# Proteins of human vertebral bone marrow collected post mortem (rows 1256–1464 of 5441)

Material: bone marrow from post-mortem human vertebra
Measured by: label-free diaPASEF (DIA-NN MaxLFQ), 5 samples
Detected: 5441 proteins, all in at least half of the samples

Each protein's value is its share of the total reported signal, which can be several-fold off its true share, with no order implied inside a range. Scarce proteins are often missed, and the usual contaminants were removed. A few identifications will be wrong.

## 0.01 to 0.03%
gene	name
AASDHPPT	L-aminoadipate-semialdehyde dehydrogenase-phosphopantetheinyl transferase
ACTR1B/ACTR1A	Beta-centractin
AFG2A	ATPase family gene 2 protein homolog A
AHNAK	Neuroblast differentiation-associated protein AHNAK
AHSG	Alpha-2-HS-glycoprotein
AIMP1	Aminoacyl tRNA synthase complex-interacting multifunctional protein 1
AIP	AH receptor-interacting protein
ALDH3B1	Aldehyde dehydrogenase family 3 member B1
ALG5	Dolichyl-phosphate beta-glucosyltransferase
AP1B1	AP-1 complex subunit beta-1
AP1G1	AP-1 complex subunit gamma-1
APOA4	Apolipoprotein A-IV
APOE	Apolipoprotein E
ARAP1	Arf-GAP with Rho-GAP domain, ANK repeat and PH domain-containing protein 1
ARHGAP18	Rho GTPase-activating protein 18
ARHGAP25	Rho GTPase-activating protein 25
ARHGAP9	Rho GTPase-activating protein 9
ATAD3C/ATAD3A	ATPase family AAA domain-containing protein 3C
ATG7	Ubiquitin-like modifier-activating enzyme ATG7
BAZ1A	Bromodomain adjacent to zinc finger domain protein 1A
BCL2L11	Bcl-2-like protein 11
BCLAF1	Bcl-2-associated transcription factor 1
BLMH	Bleomycin hydrolase
BLOC1S5	Biogenesis of lysosome-related organelles complex 1 subunit 5
BRAF	Serine/threonine-protein kinase B-raf
BSG	Basigin
C5	Complement C5
CALCOCO1	Calcium-binding and coiled-coil domain-containing protein 1
CAVIN2	Caveolae-associated protein 2
CD38	ADP-ribosyl cyclase/cyclic ADP-ribose hydrolase 1
CD5	T-cell surface glycoprotein CD5
CDCA2	Cell division cycle-associated protein 2
CFD	Complement factor D
CHD3/CHD4	Chromodomain-helicase-DNA-binding protein 3
CHRAC1	Chromatin accessibility complex protein 1
CKAP4	Cytoskeleton-associated protein 4
CLCN7	H(+)/Cl(-) exchange transporter 7
COG1	Conserved oligomeric Golgi complex subunit 1
COL12A1	Collagen alpha-1(XII) chain
COL14A1	Collagen alpha-1(XIV) chain
COPG1	Coatomer subunit gamma-1
COPS2	COP9 signalosome complex subunit 2
CP	Ceruloplasmin
CPVL	Probable serine carboxypeptidase CPVL
CTNNBL1	Beta-catenin-like protein 1
DARS2	Aspartate--tRNA ligase, mitochondrial
DDX50	ATP-dependent RNA helicase DDX50
DIABLO	Diablo IAP-binding mitochondrial protein
DIDO1	Death-inducer obliterator 1
DIS3	Exosome complex exonuclease RRP44
DLAT	Dihydrolipoyllysine-residue acetyltransferase component of pyruvate dehydrogenase complex, mitochondrial
DLD	Dihydrolipoyl dehydrogenase, mitochondrial
DNAJA4	DnaJ homolog subfamily A member 4
ECHS1	Enoyl-CoA hydratase, mitochondrial
EEF1D	Elongation factor 1-delta
EFR3A	Protein EFR3 homolog A
EFTUD2	116 kDa U5 small nuclear ribonucleoprotein component
EIF3K	Eukaryotic translation initiation factor 3 subunit K
EMSY	BRCA2-interacting transcriptional repressor EMSY
ENTPD1	Ectonucleoside triphosphate diphosphohydrolase 1
ERGIC1	Endoplasmic reticulum-Golgi intermediate compartment protein 1
ETFA	Electron transfer flavoprotein subunit alpha, mitochondrial
FGD3	FYVE, RhoGEF and PH domain-containing protein 3
FNTA	Protein farnesyltransferase/geranylgeranyltransferase type-1 subunit alpha
FUBP3	Far upstream element-binding protein 3
GALNT1	Polypeptide N-acetylgalactosaminyltransferase 1
GDI2	Rab GDP dissociation inhibitor beta
GGA3	ADP-ribosylation factor-binding protein GGA3
GIMAP1	GTPase IMAP family member 1
GLS	Glutaminase kidney isoform, mitochondrial
GMDS	GDP-mannose 4,6 dehydratase
GPD1L	Glycerol-3-phosphate dehydrogenase 1-like protein
GPD2	Glycerol-3-phosphate dehydrogenase, mitochondrial
GRK3	G protein-coupled receptor kinase 3
GZMK	Granzyme K
HARS1	Histidine--tRNA ligase, cytoplasmic
HERC2	E3 ubiquitin-protein ligase HERC2
HIBADH	3-hydroxyisobutyrate dehydrogenase, mitochondrial
HIBCH	3-hydroxyisobutyryl-CoA hydrolase, mitochondrial
HLA-DPA1	HLA class II histocompatibility antigen, DP alpha 1 chain
HNRNPF	Heterogeneous nuclear ribonucleoprotein F
IGKV3D-15	Immunoglobulin kappa variable 3D-15
ILKAP	Integrin-linked kinase-associated serine/threonine phosphatase 2C
IPO9	Importin-9
IQGAP3	Ras GTPase-activating-like protein IQGAP3
IRF2BP1	Interferon regulatory factor 2-binding protein 1
IRF9	Interferon regulatory factor 9
ITGAL	Integrin alpha-L
KBTBD4	Kelch repeat and BTB domain-containing protein 4
KCNAB2	Voltage-gated potassium channel subunit beta-2
KHSRP	Far upstream element-binding protein 2
KIF4A	Chromosome-associated kinesin KIF4A
KNG1	Kininogen-1
KSR1	Kinase suppressor of Ras 1
LIPE	Hormone-sensitive lipase
LTC4S	Leukotriene C4 synthase
LTN1	E3 ubiquitin-protein ligase listerin
MANF	Mesencephalic astrocyte-derived neurotrophic factor
MAP3K3	Mitogen-activated protein kinase kinase kinase 3
MAPK1	Mitogen-activated protein kinase 1
MARS1	Methionine--tRNA ligase, cytoplasmic
MAT2B	Methionine adenosyltransferase 2 subunit beta
MDH2	Malate dehydrogenase, mitochondrial
MEMO1	Protein MEMO1
Mgu	Uroporphyrinogen-III synthase
MMS19	MMS19 nucleotide excision repair protein homolog
MOB1B/MOB1A	MOB kinase activator 1B
MPST	3-mercaptopyruvate sulfurtransferase
MRE11	Double-strand break repair protein MRE11
MRPL43	Large ribosomal subunit protein mL43
MRPL9	Large ribosomal subunit protein bL9m
MRPS2	Small ribosomal subunit protein uS2m
MYBBP1A	Myb-binding protein 1A
MYO7A	Unconventional myosin-VIIa
NAGK	N-acetyl-D-glucosamine kinase
NAPA	Alpha-soluble NSF attachment protein
NAT10	RNA cytidine acetyltransferase
NCAPG	Condensin complex subunit 3
NDUFA6	NADH dehydrogenase [ubiquinone] 1 alpha subcomplex subunit 6
NDUFAB1	Acyl carrier protein, mitochondrial
NEURL4	Neuralized-like protein 4
NID1	Nidogen-1
NIPSNAP2	Protein NipSnap homolog 2
NOP58	Nucleolar protein 58
NUMA1	Nuclear mitotic apparatus protein 1
OLFM4	Olfactomedin-4
PARN	Poly(A)-specific ribonuclease PARN
PC	Pyruvate carboxylase, mitochondrial
PCMT1	Protein-L-isoaspartate(D-aspartate) O-methyltransferase
PDLIM5	PDZ and LIM domain protein 5
PEA15	Astrocytic phosphoprotein PEA-15
PGM2	Phosphopentomutase
PGRMC1	Membrane-associated progesterone receptor component 1
PHF5A	PHD finger-like domain-containing protein 5A
PHKA1	Phosphorylase b kinase regulatory subunit alpha, skeletal muscle isoform
PIGK	GPI-anchor transamidase
PKN1	Serine/threonine-protein kinase N1
POLD1	DNA polymerase delta catalytic subunit
PPP1R12A	Protein phosphatase 1 regulatory subunit 12A
PPP2R5C/PPP2R5D	Serine/threonine-protein phosphatase 2A 56 kDa regulatory subunit gamma isoform
PPP6C	Serine/threonine-protein phosphatase 6 catalytic subunit
PRELP	Prolargin
PRKCD	Protein kinase C delta type
PRMT1	Protein arginine N-methyltransferase 1
PSMB4	Proteasome subunit beta type-4
PSMC2	26S proteasome regulatory subunit 7
PTBP3	Polypyrimidine tract-binding protein 3
PTCD3	Small ribosomal subunit protein mS39
PTPRC	Receptor-type tyrosine-protein phosphatase C
RAB18	Ras-related protein Rab-18
RAB21	Ras-related protein Rab-21
RAB32	Ras-related protein Rab-32
RAB3D	Ras-related protein Rab-3D
RANBP2	E3 SUMO-protein ligase RanBP2
RAP2C	Ras-related protein Rap-2c
RBM14	RNA-binding protein 14
RBM25	RNA-binding protein 25
RBM3	RNA-binding protein 3
RCOR3/RCOR1	REST corepressor 3
RFC5	Replication factor C subunit 5
RHOT1	Mitochondrial Rho GTPase 1
RIC8A	Chaperone Ric-8A
RMC1	Regulator of MON1-CCZ1 complex
RNF213	E3 ubiquitin-protein ligase RNF213
RPL12	Large ribosomal subunit protein uL11
RPS6KA1	Ribosomal protein S6 kinase alpha-1
RRM1	Ribonucleoside-diphosphate reductase large subunit
RSBN1L	Lysine-specific demethylase RSBN1L
S100A10	Protein S100-A10
SCRN2	Secernin-2
SDHA	Succinate dehydrogenase [ubiquinone] flavoprotein subunit, mitochondrial
SF3B1	Splicing factor 3B subunit 1
SLC2A3	Solute carrier family 2, facilitated glucose transporter member 3
SMARCA2/SMARCA4	SWI/SNF-related matrix-associated actin-dependent regulator of chromatin subfamily A member 2
SMC4	Structural maintenance of chromosomes protein 4
SNAP23	Synaptosomal-associated protein 23
SNX17	Sorting nexin-17
SPOUT1	28S rRNA (uridine-N(3))-methyltransferase
SRPK1	SRSF protein kinase 1
SRRM1	Serine/arginine repetitive matrix protein 1
SSB	Lupus La protein
STT3B	Dolichyl-diphosphooligosaccharide--protein glycosyltransferase subunit STT3B
STXBP2	Syntaxin-binding protein 2
SUMF2	Inactive C-alpha-formylglycine-generating enzyme 2
SUN2	SUN domain-containing protein 2
TACC1	Transforming acidic coiled-coil-containing protein 1
TM9SF3	Transmembrane 9 superfamily member 3
TMCC3	Transmembrane and coiled-coil domain protein 3
TMEM11	Transmembrane protein 11, mitochondrial
TMX3	Protein disulfide-isomerase TMX3
TOP1	DNA topoisomerase 1
TOP2B	DNA topoisomerase 2-beta
TPM1	Tropomyosin alpha-1 chain
TRAM1	Translocating chain-associated membrane protein 1
TRAPPC3	Trafficking protein particle complex subunit 3
TRAPPC4	Trafficking protein particle complex subunit 4
TRAPPC5	Trafficking protein particle complex subunit 5
TXNRD1	Thioredoxin reductase 1, cytoplasmic
U2AF1	Splicing factor U2AF 35 kDa subunit
UBE2I	SUMO-conjugating enzyme UBC9
UBE2N	Ubiquitin-conjugating enzyme E2 N
USP5	Ubiquitin carboxyl-terminal hydrolase 5
UVRAG	UV radiation resistance-associated gene protein
VAMP4	Vesicle-associated membrane protein 4
VAMP8	Vesicle-associated membrane protein 8
VARS1	Valine--tRNA ligase
VWF	von Willebrand factor
WBP2	WW domain-binding protein 2
ZC3HAV1L	Zinc finger CCCH-type antiviral protein 1-like